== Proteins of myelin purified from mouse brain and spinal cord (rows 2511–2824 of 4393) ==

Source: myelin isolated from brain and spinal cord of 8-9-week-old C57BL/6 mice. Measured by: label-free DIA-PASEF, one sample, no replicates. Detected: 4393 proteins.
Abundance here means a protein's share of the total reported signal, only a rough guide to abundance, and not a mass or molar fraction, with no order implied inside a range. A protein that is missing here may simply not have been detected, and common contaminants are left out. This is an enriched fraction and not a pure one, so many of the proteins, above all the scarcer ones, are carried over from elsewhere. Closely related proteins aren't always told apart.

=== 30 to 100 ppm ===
Aamdc [known location: cytoplasm]
Abca2 [known location: endosome membrane and lysosome]
Abcg1 [known location: endoplasmic reticulum and Golgi]
Acadsb [known location: mitochondrion]
Acat2 [known location: cytoplasm and cytosol]
Acbd6 [known location: cytoplasm and nucleus]
Acox1 [known location: peroxisome]
Acsf2 [known location: mitochondrion]
Acy1 [known location: cytoplasm]
Adck1 [known location: mitochondrion]
Ahi1 [known location: cytoplasm and cytoskeleton]
Aimp1 [known location: nucleus and cytoplasm]
Ajm1 [known location: apical cell membrane and cell projection]
Akap5 [known location: postsynaptic recycling endosome membrane and cell projection]
Akr1b10
Alad [known location: cytoplasm and cytosol]
Amt [known location: mitochondrion]
Apex1 [known location: nucleus and nucleolus]
Aplp2 [known location: cell membrane and nucleus]
Araf
Arcn1 [known location: cytoplasm and Golgi]
Arg1 [known location: cytoplasm and cytoplasmic granule]
Arhgap1 [known location: cytoplasm]
Arhgap17 [known location: membrane and cytoplasm]
Arl1 [known location: Golgi and membrane]
Arvcf [known location: cell junction and adherens junction]
Aspscr1 [known location: endomembrane system and endoplasmic reticulum]
Atg4b [known location: cytoplasm and cytosol]
Aup1 [known location: endoplasmic reticulum and lipid droplet]
Bag2
Bag3 [known location: nucleus and cytoplasm]
Bche [known location: secreted]
Bcl2l1 [known location: mitochondrion and nucleus]
Bnip1 [known location: endoplasmic reticulum and mitochondrion]
Braf [known location: nucleus and cytoplasm]
Bud31 [known location: nucleus]
Bzw1
Cacna1a [known location: cell membrane]
Capn7 [known location: nucleus]
Cars1 [known location: cytoplasm]
Cbarp [known location: cytoplasmic vesicle and secretory vesicle]
Ccdc127
Cdk16 [known location: cytoplasm and cytoplasmic vesicle]
Cdk18
Cfh [known location: secreted]
Chmp3 [known location: cytoplasm and cytosol]
Cisd2 [known location: endoplasmic reticulum and mitochondrion]
Clcn2 [known location: cell membrane and myelin membrane]
Clcn4 [known location: early endosome membrane and late endosome membrane]
Clcn6 [known location: late endosome membrane]
Clgn [known location: endoplasmic reticulum]
Clpb [known location: mitochondrion]
Clta [known location: cytoplasmic vesicle membrane and membrane]
Cnnm4 [known location: cell membrane]
Cntnap4 [known location: presynaptic cell membrane]
Col3a1 [known location: secreted and extracellular space]
Copz1 [known location: cytoplasm and Golgi]
Coq6 [known location: mitochondrion and Golgi]
Cox20 [known location: mitochondrion]
Cpox [known location: mitochondrion]
Cpt1c [known location: synapse and cell projection]
Crbn [known location: cytoplasm and nucleus]
Cryzl1 [known location: early endosome]
Csnk2a2 [known location: nucleus and cytoplasm]
Ctps1 [known location: cytoplasm and cytosol]
Cybc1 [known location: endoplasmic reticulum]
D17h6s53e
Ddi2 [known location: cytoplasm and cytosol]
Ddx42 [known location: cytoplasm and nucleus]
Dhcr24 [known location: endoplasmic reticulum and Golgi]
Dlgap1 [known location: cell membrane and postsynaptic density]
Dmac2l [known location: mitochondrion]
Dnaja4 [known location: membrane]
Ech1 [known location: mitochondrion and peroxisome]
Eif2b3
Eif3f [known location: cytoplasm]
Eif3h [known location: cytoplasm]
Eif3i [known location: cytoplasm]
Eif3l [known location: cytoplasm]
Elmod1
Elp4 [known location: cytoplasm and nucleus]
Emc8 [known location: endoplasmic reticulum]
Enpp4 [known location: cell membrane]
Ephb1 [known location: cell membrane and early endosome membrane]
Erbin [known location: cell junction and hemidesmosome]
Erc1 [known location: cytoplasm and cytoskeleton]
Ergic1 [known location: endoplasmic reticulum and Golgi]
Fam210a [known location: membrane and mitochondrion]
Fam234b [known location: membrane and Golgi]
Fam98b [known location: nucleus and cytoplasm]
Fbxl4 [known location: cytoplasm and nucleus]
Fis1 [known location: mitochondrion and peroxisome]
Fkbp15 [known location: cytoplasm and cell projection]
Fmn2 [known location: cytoplasm and cytoskeleton]
Frmd5 [known location: cell junction and adherens junction]
Fsd1l
Gabbr1 [known location: cell membrane and postsynaptic cell membrane]
Gabrd [known location: cell membrane]
Gad2 [known location: cytoplasm and cytosol]
Galk1
Gba1 [known location: lysosome]
Gmpr
Gng11 [known location: cell membrane]
Gnpda2 [known location: cytoplasm]
Gprin1 [known location: cell membrane and cell projection]
Gpsm1 [known location: cytoplasm and cytosol]
Gpt [known location: cytoplasm]
Gspt1
Gsta4 [known location: cytoplasm]
Guk1 [known location: photoreceptor inner segment and cytoplasm]
Haghl
Hccs [known location: mitochondrion and membrane]
Hcn3 [known location: cell membrane]
Hmgb2 [known location: nucleus and chromosome]
Hnrnpab [known location: nucleus and cytoplasm]
Hook3 [known location: cytoplasm and cytoskeleton]
Hsd11b1 [known location: endoplasmic reticulum]
Inpp4b
Inpp5j [known location: cytoplasm]
Inpp5k [known location: endoplasmic reticulum and cytoplasm]
Ipo5 [known location: cytoplasm and nucleus]
Iqsec2 [known location: cytoplasm]
Iqsec3 [known location: cytoplasm and postsynaptic density]
Isoc2a [known location: cytoplasm and nucleus]
Isyna1 [known location: cytoplasm]
Kank2 [known location: cytoplasm and mitochondrion]
Kcnj11 [known location: membrane]
Kidins220
Kndc1 [known location: cell projection and dendrite]
Kpna1 [known location: cytoplasm and nucleus]
Ktn1 [known location: endoplasmic reticulum]
Kyat3
Lactb [known location: mitochondrion]
Lama4 [known location: secreted and extracellular space]
Lcmt1
Limk1 [known location: cytoplasm and nucleus]
Lmbrd1 [known location: endoplasmic reticulum and lysosome]
Lmnb2 [known location: nucleus]
Lpgat1 [known location: endoplasmic reticulum]
Lrba [known location: cell membrane and endoplasmic reticulum]
Lrrc1 [known location: cytoplasm and membrane]
Lrrc7 [known location: cytoplasm and postsynaptic density]
M6pr [known location: lysosome]
Map2k6 [known location: nucleus and cytoplasm]
Mark1 [known location: cell membrane and cytoplasm]
Mlst8 [known location: lysosome and cytoplasm]
Mocs3 [known location: cytoplasm and cytosol]
Mon2 [known location: early endosome membrane]
Mrpl39 [known location: mitochondrion]
Mrs2 [known location: mitochondrion]
Mydgf [known location: secreted and endoplasmic reticulum]
Myg1 [known location: nucleus and nucleoplasm]
Necap2 [known location: cytoplasmic vesicle and clathrin-coated vesicle membrane]
Nfib [known location: nucleus]
Nfs1 [known location: mitochondrion]
Ngly1 [known location: cytoplasm]
Nono [known location: nucleus and nucleolus]
Nrbp2 [known location: cytoplasm]
Nrn1 [known location: cell membrane and synapse]
Nrxn3 [known location: presynaptic cell membrane]
Nt5c [known location: cytoplasm]
Nubpl [known location: mitochondrion]
Nudt2
Ogt [known location: cytoplasm and nucleus]
Olfm1 [known location: secreted and synapse]
Osbpl11 [known location: late endosome membrane and Golgi]
Palm3 [known location: cytoplasm and cell membrane]
Pam16 [known location: mitochondrion]
Parva [known location: cell junction and focal adhesion]
Pcna [known location: nucleus]
Pcnp [known location: nucleus]
Pdlim1 [known location: cytoplasm and cytoskeleton]
Pdp1 [known location: mitochondrion]
Pex19 [known location: cytoplasm and peroxisome]
Pfdn4
Pfdn6
Pi4k2a [known location: Golgi and membrane raft]
Pigk [known location: endoplasmic reticulum]
Pisd [known location: mitochondrion and cytoplasm]
Pitpnb [known location: Golgi and endoplasmic reticulum]
Plcd1
Plcd4 [known location: membrane and nucleus]
Pld2 [known location: cell membrane]
Plekhf1 [known location: nucleus and cytoplasm]
Plgrkt [known location: cell membrane]
Pmm1 [known location: cytoplasm]
Ppfia3 [known location: cytoplasm and cytoplasmic vesicle]
Ppp1r21 [known location: early endosome]
Ppp2r5a [known location: cytoplasm and nucleus]
Ppp3cb [known location: cytoplasm]
Ppp6r3 [known location: cytoplasm and nucleus]
Prdx4 [known location: cytoplasm and endoplasmic reticulum]
Prkab2
Prkar1b [known location: cell membrane]
Prkcq [known location: cytoplasm and cell membrane]
Prkg1 [known location: cytoplasm]
Prmt1 [known location: nucleus and nucleoplasm]
Prodh [known location: mitochondrion]
Prpf8 [known location: nucleus]
Prpsap1
Psmb6 [known location: cytoplasm and nucleus]
Psmd5
Psmd7
Ptbp2 [known location: nucleus]
Ptp4a1 [known location: cell membrane and early endosome]
Ptpre [known location: cell membrane and cytoplasm]
Ptprf [known location: membrane]
Ptrh2 [known location: mitochondrion]
Rab27b [known location: membrane and late endosome]
Rab30 [known location: membrane and Golgi]
Rab37 [known location: cytoplasmic vesicle and cell projection]
Rabep1 [known location: cytoplasm and early endosome]
Rabgef1 [known location: cytoplasm and early endosome]
Ralbp1 [known location: cell membrane and cytoplasm]
Rasa1
Rcan2
Rcc2 [known location: nucleus and nucleolus]
Rdh14
Retreg2 [known location: endoplasmic reticulum]
Retreg3 [known location: endoplasmic reticulum]
Rictor [known location: cell membrane and endoplasmic reticulum]
Rnf13 [known location: endoplasmic reticulum and late endosome membrane]
RO60 [known location: cytoplasm]
Rpa1 [known location: nucleus and pml body]
Rpl26 [known location: cytoplasm]
Rpl36a [known location: cytoplasm]
Rps6kb1 [known location: cytoplasm and synapse]
Scn1a [known location: cell membrane]
Sco1 [known location: mitochondrion]
Scyl1 [known location: cytoplasm and cytoskeleton]
Scyl2 [known location: cytoplasmic vesicle and clathrin-coated vesicle]
Sec11c [known location: endoplasmic reticulum]
Serpina1d [known location: secreted]
Serpina3n [known location: secreted]
Serpinb6 [known location: cytoplasm]
Sez6l [known location: cell membrane and endoplasmic reticulum]
Shank1 [known location: cytoplasm and synapse]
Shank2 [known location: apical cell membrane and cytoplasm]
Shmt2 [known location: mitochondrion and cytoplasm]
Slc17a7 [known location: cytoplasmic vesicle and secretory vesicle]
Slc25a18 [known location: mitochondrion]
Slc25a19 [known location: mitochondrion]
Slc25a23 [known location: mitochondrion]
Slc25a40 [known location: mitochondrion]
Slc38a1 [known location: cell membrane]
Slc38a3 [known location: cell membrane and basolateral cell membrane]
Slc7a2 [known location: cell membrane]
Slc8a3 [known location: cell membrane and perikaryon]
Smim12 [known location: membrane]
Snu13 [known location: nucleus and nucleolus]
Snx15 [known location: cytoplasm and membrane]
Spag1 [known location: cytoplasm and dynein axonemal particle]
Spag9 [known location: cytoplasm and perinuclear region]
Sppl2b [known location: cell membrane and Golgi]
Spryd7
Stam2 [known location: cytoplasm and early endosome membrane]
Stambpl1
Stat1 [known location: cytoplasm and nucleus]
Stk25 [known location: cytoplasm and Golgi]
Strn3 [known location: cytoplasm and membrane]
Syncrip [known location: nucleus and nucleoplasm]
Sytl2 [known location: melanosome membrane and cell membrane]
Tab1 [known location: cytoplasm and cytosol]
Tanc2 [known location: cell projection and dendritic spine]
Tango2 [known location: cytoplasm and mitochondrion]
Tbc1d7 [known location: lysosome and cytoplasmic vesicle]
Tcerg1 [known location: nucleus]
Tesk2 [known location: nucleus]
Tgfbrap1 [known location: cytoplasm and early endosome]
Them6 [known location: secreted]
Thop1 [known location: cytoplasm]
Thrap3 [known location: nucleus and nucleoplasm]
Thsd7a [known location: cell membrane and cell projection]
Timm9 [known location: mitochondrion]
Tmbim1 [known location: membrane and lysosome]
Tmed5 [known location: endoplasmic reticulum and Golgi]
Tmed7
Tmem178b
Tmem222 [known location: membrane and cell projection]
Tmem229a [known location: membrane]
Tmprss5 [known location: cell membrane]
Tmx1 [known location: endoplasmic reticulum and mitochondrion]
Tra2b [known location: nucleus]
Trappc11 [known location: Golgi]
Trim28 [known location: nucleus]
Tsr2
Ttc1
Ttc38
Ttc39c
Txndc12 [known location: endoplasmic reticulum]
Ube2q1 [known location: nucleus and cell projection]
Ube3b [known location: postsynaptic density]
Ube4a [known location: cytoplasm]
Ubqln1 [known location: nucleus and cytoplasm]
Ubqln2 [known location: cytoplasm and nucleus]
Usp24
Usp47 [known location: cytoplasm]
Usp54
Uvrag [known location: late endosome and lysosome]
Vac14 [known location: endosome membrane and microsome membrane]
Vars1
Vbp1 [known location: cytoplasm and nucleus]
Vps35l [known location: membrane and endosome]
Vps37c [known location: late endosome membrane]
Wasf2 [known location: cytoplasm and cytoskeleton]
Washc1 [known location: early endosome membrane and recycling endosome membrane]
Wdr41 [known location: cytoplasm]
Wdr45b [known location: preautophagosomal structure and lysosome]
Wdr47 [known location: cytoplasm and cytoskeleton]
Xpo7 [known location: cytoplasm and nucleus]
Yme1l1 [known location: mitochondrion]
Zdhhc20 [known location: Golgi and cell membrane]
Zdhhc9 [known location: endoplasmic reticulum and Golgi]
Zyx [known location: cytoplasm and cytoskeleton]